== Fyttd1 UAP56-interacting factor in Rattus norvegicus ==

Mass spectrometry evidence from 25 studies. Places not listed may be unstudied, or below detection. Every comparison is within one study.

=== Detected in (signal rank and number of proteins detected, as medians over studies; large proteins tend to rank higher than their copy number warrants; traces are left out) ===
* spermatocytes  rank 250 of 4300 (1 study)
* spermatids  rank 680 of 4200 (1 study)
* Sertoli cells  rank 1000 of 4400 (1 study)
* primitive heart tube  rank 1700 of 7100 (1 study)
* atrial cardiomyocytes  rank 1400 of 4400 (1 study)
* cerebellum molecular layer  rank 1500 of 5100 (1 study)
* testis  rank 1300 of 3000 (4 studies, 1100 to 1700)
* INS-1E cells  rank 3200 of 10000 (1 study)
* cerebellar white matter  rank 2400 of 4900 (1 study)
* lateral septum  rank 2400 of 3800 (1 study)
* heart primordium  rank 3500 of 7200 (1 study)
* heart  rank 3400 of 6500 (2 studies, 3200 to 3700)
* hippocampus  rank 3600 of 6800 (4 studies, 3100 to 4800)
* INS-1 cells  rank 3300 of 5000 (1 study)
* cardiomyocytes  rank 3500 of 5500 (1 study)
* neurointermediate lobe of pituitary  rank 4500 of 7400 (2 studies, 4000 to 4900)
* bone marrow mesenchymal stromal cells  rank 4600 of 7300 (1 study)

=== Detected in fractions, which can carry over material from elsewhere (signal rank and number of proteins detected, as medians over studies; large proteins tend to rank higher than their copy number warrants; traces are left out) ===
* INS-1E cells, nucleus  rank 680 of 9300 (1 study)
* L6 myoblasts, membranes  rank 1200 of 6200 (1 study)

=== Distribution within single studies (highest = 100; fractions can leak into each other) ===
* testis 100, skeletal muscle 22, liver 13, brain 11, down to kidney 8
* testis 100, lung 17, kidney 10
* fractions of INS-1E cells: nucleus 100, whole 9, membranes 4, cytoplasm 1

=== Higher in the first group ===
* membrane-enriched fraction of rat L6 myoblast cell line differentiated into myotubes | 7-day myotubes vs undifferentiated myoblasts | 1.9-fold (n=3)

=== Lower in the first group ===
* liver microsomal fraction of adult male Wistar rats | morphine (10 mg/kg daily, 10 days) vs saline control | 2.4-fold (n=3)
* neonatal rat ventricular myocytes in culture | Tbx18 transduction vs GFP transduction | 1.5-fold (n=5)

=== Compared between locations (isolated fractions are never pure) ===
* Rattus norvegicus INS-1E cells | cytoplasm vs total lysate | 8.2-fold lower (n=3)
* Rattus norvegicus INS-1E cells | membrane fraction vs total lysate | 2.6-fold lower (n=3)
* Rattus norvegicus INS-1E cells | nucleus vs total lysate | 11-fold higher (n=3)
* Rattus norvegicus | testis vs liver, both fresh frozen | quantified only in testis frozen (n=4)
* Rattus norvegicus | testis vs kidney | 9.5-fold higher (n=4)
* Rattus norvegicus | testis vs liver | 7.2-fold higher (n=3)

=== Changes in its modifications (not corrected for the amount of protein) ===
* S23 phosphorylation (Q7TQ84): differentiated rat L6 myotubes | hyperosmotic stress vs untreated | 3.3-fold lower (n=3)